**SLC1 – 1-acyl-sn-glycerol-3-phosphate acyltransferase, Saccharomyces cerevisiae**

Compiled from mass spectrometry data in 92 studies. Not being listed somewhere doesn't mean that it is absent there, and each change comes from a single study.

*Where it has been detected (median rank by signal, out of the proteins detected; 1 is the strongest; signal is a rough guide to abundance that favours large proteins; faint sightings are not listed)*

- cultured cells: no. 930 of 3200 (74 studies, middle half 800 to 1200)
- meiotic cells: no. 960 of 2600 (1 study)
- colonies: no. 1500 of 2500 (1 study)

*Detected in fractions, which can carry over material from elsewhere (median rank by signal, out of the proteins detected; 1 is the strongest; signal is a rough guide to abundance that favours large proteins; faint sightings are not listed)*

- cultured cells, ER membranes, Rtn1 immunoisolation: no. 14 of 1600 (1 study)
- cultured cells, ER membranes, Elo3 immunoisolation: no. 29 of 2100 (1 study)
- cultured cells, carbonate-washed membranes: no. 89 of 2900 (1 study)
- cultured cells, vacuolar membrane: no. 120 of 2600 (1 study)
- cultured cells, vacuoles: no. 220 of 2000 (2 studies, 150 to 280)
- cultured cells, crude membranes: no. 360 of 3500 (1 study)
- cultured cells, 6,000 g pellet: no. 460 of 4000 (1 study)
- cultured cells, 3,000 g pellet: no. 520 of 3900 (1 study)
- cultured cells, 1,000 g pellet: no. 530 of 3900 (1 study)
- cultured cells, mitochondria: no. 480 of 2900 (4 studies, 290 to 720)
- cultured cells, 12,000 g pellet: no. 600 of 3600 (1 study)
- cultured cells, insoluble fraction: no. 570 of 3000 (2 studies, 490 to 640)
- cultured cells, ribosomes: no. 510 of 1900 (1 study)
- cultured cells, nucleus: no. 760 of 3400 (2 studies, 590 to 920)
- cultured cells, chromatin: no. 1100 of 4300 (2 studies, 980 to 1200)

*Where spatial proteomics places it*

- endoplasmic reticulum (UniProt gives lipid droplet): yeast cells

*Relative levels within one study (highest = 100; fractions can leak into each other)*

- fractions of cultured cells: ER membranes, Rtn1 immunoisolation 100, carbonate-washed membranes 20, crude membranes 7, whole 3
- fractions of cultured cells: 3,000 g pellet 100, 6,000 g pellet 100, 1,000 g pellet 88, 12,000 g pellet 50, down to 78,000 g pellet 1

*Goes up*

- Saccharomyces cerevisiae BY4741 cells grown in YPD | 41°C for 4 h vs 25°C, in wild-type | 1.6× (n=3)

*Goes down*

- Saccharomyces cerevisiae chemostat cultures at dilution rate 0.2 per hour | nitrogen limitation (C/N 30) vs carbon limitation | 1.4× (n=2)
- Saccharomyces cerevisiae chemostat cultures at dilution rate 0.2 per hour | nitrogen limitation (C/N 50) vs carbon limitation | 1.6× (n=2)
- clarified lysate of Saccharomyces cerevisiae BY4742 cells from log-phase culture | desiccated and rehydrated soluble fraction vs total lysate | 3.9× (n=3)

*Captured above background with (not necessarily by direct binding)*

- FTP affinity purifications from Saccharomyces cerevisiae cells | wild-type uS5-FTP pull-down vs FTP alone | quantified only in uS5 wild type (n=4)
- GFP-trap pull-downs from Saccharomyces cerevisiae W303 cells | Mcm4-GFP pull-down vs untagged control, both untreated | 2.9× (n=4)
- GFP-trap pull-downs from Saccharomyces cerevisiae W303 cells | Mcm4-GFP pull-down vs untagged control, both with MMS | 3.2× (n=3)
- GFP-Trap pull-downs from baker's yeast cells | Pwp2-GFP pull-down vs GFP alone, both with empty vector | 2.1× (n=4)

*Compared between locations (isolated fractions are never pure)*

- Saccharomyces cerevisiae cells expressing Elo3 bait grown in SCD complete medium | Elo3-isolated ER membranes vs whole cell lysate | 27× higher (n=3)
- Saccharomyces cerevisiae cells expressing Rtn1 bait grown in SCD complete medium | Rtn1-isolated ER membranes vs whole cell lysate | 24× higher (n=3)